**Oryctolagus cuniculus H1.3 linker histone, cluster member (H1-3) [G1U7C6]**

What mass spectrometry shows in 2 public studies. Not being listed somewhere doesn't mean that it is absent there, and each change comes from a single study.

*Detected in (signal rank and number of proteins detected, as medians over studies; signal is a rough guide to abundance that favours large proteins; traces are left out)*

* liver	no. 160 of 1100 (1 study)
* liver (Oryctolagus cuniculus with Rabbit haemorrhagic disease virus)	no. 210 of 1200 (1 study)
* heart left ventricle	no. 3000 of 4300 (1 study)